# ALDH3A2 (Aldehyde dehydrogenase 3 family member A2) in Canis lupus [A0A5F4DDE2]

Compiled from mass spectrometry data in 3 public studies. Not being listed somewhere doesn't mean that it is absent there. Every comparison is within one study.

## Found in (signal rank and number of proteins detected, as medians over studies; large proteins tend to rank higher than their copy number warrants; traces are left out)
• endothelial colony-forming cells  no. 1300 of 7200 (1 study)
• mammary tumor  no. 1000 of 2000 (1 study)

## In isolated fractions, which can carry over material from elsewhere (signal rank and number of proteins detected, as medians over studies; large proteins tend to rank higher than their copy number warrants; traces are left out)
• jejunum, mucus  no. 350 of 3500 (1 study)
• ileum, mucus  no. 430 of 3100 (1 study)
• duodenum, mucus  no. 470 of 3300 (1 study)
• cecum, mucus  no. 740 of 2700 (1 study)
• proximal colon, mucus  no. 910 of 3200 (1 study)
• distal colon, mucus  no. 1000 of 3600 (1 study)